# rock2a – Rho-associated protein kinase, Danio rerio

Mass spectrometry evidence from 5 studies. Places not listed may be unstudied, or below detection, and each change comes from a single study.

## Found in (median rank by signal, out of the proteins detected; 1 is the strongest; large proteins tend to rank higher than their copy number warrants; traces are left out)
ventricle  #810 of 5000 (1 study)
atrium  #920 of 5300 (1 study)
endothelial cells  #850 of 2000 (1 study)
embryo  #2400 of 3800 (1 study)
PAC2 cells  #3200 of 6400 (1 study)
larval trunk  #3800 of 6800 (1 study)